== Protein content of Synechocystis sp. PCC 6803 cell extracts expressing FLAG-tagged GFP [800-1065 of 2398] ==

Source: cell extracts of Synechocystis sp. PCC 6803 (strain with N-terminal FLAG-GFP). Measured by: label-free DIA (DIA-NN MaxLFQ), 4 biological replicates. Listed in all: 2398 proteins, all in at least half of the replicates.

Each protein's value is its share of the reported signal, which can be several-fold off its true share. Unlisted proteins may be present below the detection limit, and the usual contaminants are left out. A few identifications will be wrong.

gene_name	name	share (ppm)	found_in
chlH	magnesium chelatase	85	4/4
slr0680	Slr0680 protein	85	4/4
sll0816	Uncharacterized oxidoreductase sll0816	85	4/4
sll1913	Sll1913 protein	85	4/4
slr1648	Dioxygenase	85	4/4
hoxU	Hydrogenase subunit	84	4/4
hlyD	HlyD family of secretion proteins	84	4/4
mom72	Mitochondrial outer membrane 72K protein	84	4/4
slr1772	Slr1772 protein	84	4/4
slr1104	Slr1104 protein	84	4/4
livG	High-affinity branched-chain amino acid transport ATP-binding protein	83	4/4
sll0445	Sll0445 protein	83	4/4
hpcE	5-oxo-1,2,5-tricarboxilic-3-penten acid decarboxilase/isomer	83	4/4
queA	S-adenosylmethionine:tRNA ribosyltransferase-isomerase	83	4/4
slr0695	Slr0695 protein	83	4/4
sll0995	Sll0995 protein	82	4/4
slr1042	CheY subfamily	82	4/4
sll0828	Putative amidase	82	4/4
moeA	Molybdopterin molybdenumtransferase	82	4/4
prfC	Peptide chain release factor 3	82	4/4
slr0863	Metalloprotease slr0863	81	4/4
sll1884	Sll1884 protein	81	4/4
slr2071	Slr2071 protein	81	4/4
ycf4	Photosystem I assembly protein Ycf4	81	4/4
slr0635	Slr0635 protein	80	4/4
slr0782	L-amino acid dehydrogenase	80	4/4
nifJ	Putative pyruvate-flavodoxin oxidoreductase	80	4/4
sll0783	Sll0783 protein	80	4/4
slr0569	Slr0569 protein	80	4/4
slr1796	Thylakoid membrane protein slr1796	80	4/4
slr1811	Slr1811 protein	79	4/4
moxR	MoxR protein	79	4/4
sdhB	Fumarate reductase iron-sulfur subunit	79	4/4
sll1456	Sll1456 protein	79	4/4
sll1835	Sll1835 protein	79	4/4
sll0470	Sll0470 protein	79	4/4
thiO/thiG	Bifunctional protein ThiO/ThiG	79	4/4
purN	Phosphoribosylglycinamide formyltransferase	79	4/4
sll0873	Carboxyaminopropylagmatine decarboxylase	79	4/4
sll1640	Sll1640 protein	78	4/4
argS	Arginine--tRNA ligase	78	4/4
sll1967	Uncharacterized RNA methyltransferase sll1967	78	4/4
rfbE	Perosamine synthetase	78	4/4
sll1895	Uncharacterized protein sll1895	78	4/4
ccmK3	Carboxysome shell protein CcmK3	78	4/4
cugP	UTP--glucose-1-phosphate uridylyltransferase	77	4/4
gcvT	Aminomethyltransferase	77	4/4
sll0086	Putative arsenical pump-driving ATPase	77	4/4
slr1975	Renin-binding protein	77	4/4
hlyB	HlyB family	76	4/4
slr1261	Uncharacterized protein slr1261	76	4/4
slr0208	Slr0208 protein	76	4/4
fabD	Malonyl CoA-acyl carrier protein transacylase	76	4/4
uvrB	UvrABC system protein B	76	4/4
ribBA	Riboflavin biosynthesis protein RibBA	76	4/4
mgtE	Magnesium transporter MgtE	75	4/4
bioU	(S)-8-amino-7-oxononanoate synthase BioU	75	4/4
sll5059	Two-component response regulator	75	4/4
bicA	Bicarbonate transporter BicA	75	4/4
sll1570	Sll1570 protein	75	4/4
slr1024	Slr1024 protein	75	4/4
slr1534	Putative carboxypeptidase slr1534	75	4/4
pilJ	PilJ protein	74	4/4
hdrB	Heterodisulfide reductase subunit B	74	4/4
pilC	Pilin biogenesis protein	74	4/4
hisF	Imidazole glycerol phosphate synthase subunit HisF	74	4/4
slr1097	Slr1097 protein	74	4/4
thrC	Threonine synthase	74	4/4
pyrB	Aspartate carbamoyltransferase catalytic subunit	74	4/4
ymxG	Processing protease	74	4/4
slr1916	Esterase	73	4/4
nrtD	Nitrate transport protein NrtD	73	4/4
slr0658	Slr0658 protein	73	4/4
slr1557	Slr1557 protein	73	4/4
sll1258	Sll1258 protein	73	4/4
sfsA	Sugar fermentation stimulation protein homolog	73	4/4
deoC	Deoxyribose-phosphate aldolase	72	4/4
slr1276	Slr1276 protein	72	4/4
slr2047	PhoH-like protein	72	4/4
sll1773	Putative quercetin 2,3-dioxygenase sll1773	72	4/4
sll1528	Sll1528 protein	72	4/4
slr1467	Precorrin isomerase	72	4/4
slr1853	Slr1853 protein	72	4/4
slr1102	Slr1102 protein	71	4/4
glgX	Glycogen operon protein GlgX	71	4/4
sll1979	Sll1979 protein	71	4/4
nadK2	NAD kinase 2	71	4/4
sll1680	peptide-methionine (R)-S-oxide reductase	71	4/4
ndbB	Demethylphylloquinone reductase NdbB	71	4/4
slr1043	Slr1043 protein	71	4/4
spkA	Serine/threonine-protein kinase A	70	4/4
ispH	4-hydroxy-3-methylbut-2-enyl diphosphate reductase	70	4/4
slr1616	Slr1616 protein	70	4/4
slr5124	Slr5124 protein	70	4/4
sll0905	Nucleoside triphosphate pyrophosphatase	69	4/4
sll1039	Sll1039 protein	69	4/4
slr0376	Slr0376 protein	69	4/4
sll0602	Sll0602 protein	69	4/4
slr0535	Serine proteinase	69	4/4
hisS	Histidine--tRNA ligase	69	4/4
prmA	Ribosomal protein L11 methyltransferase	69	4/4
sll1049	Sll1049 protein	69	4/4
slr0624	Slr0624 protein	69	4/4
slr0870	Slr0870 protein	68	4/4
sll0815	Sll0815 protein	68	4/4
sll0443	Sll0443 protein	68	4/4
slr0484	histidine kinase	68	4/4
slr1378	Slr1378 protein	68	4/4
sll0301	Sll0301 protein	68	4/4
slr1764	Uncharacterized protein slr1764	68	4/4
nnr	Bifunctional NAD(P)H-hydrate repair enzyme Nnr	68	4/4
slr1411	Putative nickel insertion protein	68	4/4
slr0941	Slr0941 protein	67	4/4
gmk	Guanylate kinase	67	4/4
slr1717	Uncharacterized protein slr1717	67	4/4
sll1304	Probable ketose 3-epimerase	67	4/4
sll0558	Ycf53-like protein	67	4/4
slr1940	Slr1940 protein	66	4/4
slr0598	Slr0598 protein	66	4/4
ponA	peptidoglycan glycosyltransferase	66	4/4
slr1166	Slr1166 protein	66	4/4
sll0396	OmpR subfamily	65	4/4
sll7062	CRISPR system ring nuclease SSO1393-like domain-containing protein	65	4/4
slr5058	Slr5058 protein	65	4/4
sll1466	Sll1466 protein	65	4/4
ppk	Polyphosphate kinase	65	4/4
accC	Biotin carboxylase	65	4/4
uvrD	ATP-dependent DNA helicase	65	4/4
sll0068	Sll0068 protein	65	4/4
sll0096	Sll0096 protein	65	4/4
slr0338	Slr0338 protein	64	4/4
sll1702	Ycf51-like protein	64	4/4
slr0240	Slr0240 protein	64	4/4
epsB	Exopolysaccharide export protein	64	4/4
slr1977	Slr1977 protein	64	4/4
sll1329	Monophosphatase	64	4/4
slr1081	Slr1081 protein	64	4/4
slr1161	Slr1161 protein	63	4/4
sll0886	Sll0886 protein	63	4/4
sll0749	Sll0749 protein	63	4/4
slr0651	Slr0651 protein	63	4/4
pyrF	Orotidine 5'-phosphate decarboxylase	63	4/4
lim17	beta-fructofuranosidase	62	4/4
sll1290	Uncharacterized ribonuclease sll1290	62	4/4
slr1201	Slr1201 protein	62	4/4
slr0992	Putative tRNA (cytidine(34)-2'-O)-methyltransferase	62	4/4
clpB1	Chaperone protein ClpB 1	62	4/4
kdpB	Potassium-transporting ATPase ATP-binding subunit	62	4/4
slr0962	Slr0962 protein	62	4/4
slr2131	Cation or drug efflux system protein	62	4/4
sll0394	Sll0394 protein	61	4/4
sll1367	Sll1367 protein	61	4/4
slr2084	Slr2084 protein	61	4/4
pmbA	PmbA protein	61	4/4
slr0719	Slr0719 protein	61	4/4
upp	Uracil phosphoribosyltransferase	61	4/4
slr1563	Probable ketoamine kinase slr1563	61	4/4
purK	N5-carboxyaminoimidazole ribonucleotide synthase	61	4/4
sll1142	Sll1142 protein	61	4/4
ski2	Antiviral protein	61	4/4
slr1535	Slr1535 protein	61	4/4
slr1177	Slr1177 protein	60	4/4
sll1365	Sll1365 protein	60	4/4
mscL	Large-conductance mechanosensitive channel	60	4/4
sll0921	NarL subfamily	60	4/4
slr1962	Extracytoplasmic solute receptor protein	60	4/4
pyrC	Dihydroorotase	59	4/4
sll1054	Sll1054 protein	59	4/4
xylR	Xylose repressor	59	4/4
sll1735	Uncharacterized protein sll1735	59	4/4
slr0913	Slr0913 protein	58	4/4
hglK	HglK	58	4/4
cpcL	Photosystem I-associated linker protein CpcL	58	4/4
uppS	Isoprenyl transferase	58	4/4
purU	Formyltetrahydrofolate deformylase	58	4/4
rimP	Ribosome maturation factor RimP	58	4/4
slr1856	Anti-sigma factor antagonist	58	4/4
ssr2857	Ssr2857 protein	58	4/4
slr0326	Slr0326 protein	58	4/4
sll0414	Sll0414 protein	58	4/4
sll0756	Sll0756 protein	58	4/4
slr1576	Slr1576 protein	58	4/4
sll1647	Sll1647 protein	57	4/4
sll0023	Sll0023 protein	57	4/4
thiE	Thiamine-phosphate synthase	57	4/4
bchB	Protochlorophillide reductase 57 kD subunit	57	4/4
accD	Acetyl-coenzyme A carboxylase carboxyl transferase subunit beta	57	4/4
slr0654	Slr0654 protein	57	4/4
sll1289	Sll1289 protein	57	4/4
sll1369	Sll1369 protein	57	4/4
sll1571	Sll1571 protein	57	4/4
slr8023	Carboxylic ester hydrolase	57	4/4
pds	Phytoene dehydrogenase	57	4/4
gloA	Probable lactoylglutathione lyase	56	4/4
ligA	DNA ligase	56	4/4
sll1241	Sll1241 protein	56	4/4
slr1270	Slr1270 protein	56	4/4
sll6093	ParA family chromosome partitioning protein	56	4/4
slr0416	Slr0416 protein	56	4/4
slr7060	Slr7060 protein	56	4/4
lepB2	Probable signal peptidase I-2	55	4/4
sll0614	Sll0614 protein	55	4/4
sll1292	CheY subfamily	55	4/4
sll1252	Sll1252 protein	55	4/4
tar	Methyl-accepting chemotaxis protein II	55	4/4
rfbC	dTDP-6-deoxy-L-mannose-dehydrogenase	55	4/4
slr0031	Slr0031 protein	55	4/4
slr0698	Slr0698 protein	55	4/4
sll0100	Probable hydrolase sll0100	54	4/4
lpxC	UDP-3-O-acyl-N-acetylglucosamine deacetylase	54	4/4
slr0678	Putative biopolymer transport protein ExbD	54	4/4
slr0380	Slr0380 protein	54	4/4
slr0209	Slr0209 protein	54	4/4
morR	MorR protein	54	4/4
sll0208	Aldehyde decarbonylase	53	4/4
phrA	Deoxyribodipyrimidine photo-lyase	53	4/4
rbpA	Putative RNA-binding protein RbpA	53	3/4
sll1573	Sll1573 protein	53	4/4
sll1550	Sll1550 protein	53	4/4
sll0162	Sll0162 protein	53	4/4
slr0315	Slr0315 protein	53	4/4
slr0626	Slr0626 protein	53	4/4
slr0575	Thylakoid membrane protein slr0575	52	4/4
slr1537	Slr1537 protein	52	4/4
slr1788	Slr1788 protein	52	4/4
mutS	DNA mismatch repair protein MutS	52	4/4
slr1721	Slr1721 protein	52	4/4
suhB	Inositol-1-monophosphatase	52	4/4
fmt	Methionyl-tRNA formyltransferase	51	4/4
sll1273	Sll1273 protein	51	4/4
ndhG	NAD(P)H-quinone oxidoreductase chain 6	51	4/4
slr0065	Slr0065 protein	51	4/4
hemH	Ferrochelatase	51	4/4
sll1459	Putative 5'-nucleotidase alr3139	51	4/4
slr1609	Long-chain-fatty-acid CoA ligase	51	4/4
der	GTPase Der	51	4/4
slr0689	Slr0689 protein	51	4/4
slr0468	Slr0468 protein	51	4/4
slr1287	Slr1287 protein	51	4/4
def	Peptide deformylase	51	4/4
slr1739	Photosystem II reaction center Psb28 protein	51	4/4
slr1693	PatA subfamily	51	4/4
sll0286	Uncharacterized N-acetyltransferase ycf52-like	50	4/4
slr1668	Slr1668 protein	50	4/4
slr1258	Slr1258 protein	50	4/4
sll1080	Sll1080 protein	50	4/4
sll1866	Sll1866 protein	50	4/4
sll0157	Sll0157 protein	50	4/4
murC	UDP-N-acetylmuramate--L-alanine ligase	49	4/4
slr0300	Slr0300 protein	49	4/4
smpB	SsrA-binding protein	49	4/4
slr7094	Slr7094 protein	49	4/4
ssl3451	Ssl3451 protein	49	4/4
slr1160	Slr1160 protein	49	4/4
slr1315	Slr1315 protein	49	4/4
queC	7-cyano-7-deazaguanine synthase	49	4/4
sll0163	Uncharacterized WD repeat-containing protein sll0163	49	4/4
sll1563	Sll1563 protein	49	4/4
slr1939	Slr1939 protein	49	4/4
rimO	Ribosomal protein uS12 methylthiotransferase RimO	49	4/4
slr1391	Slr1391 protein	48	4/4
sll1371	Catabolite gene activator protein	48	4/4
fumC	Fumarate hydratase class II	48	4/4
slr1740	Extracellular solute-binding protein	48	4/4
ycf46	Ycf46 protein	48	4/4
slr1353	Uncharacterized protein slr1353	48	4/4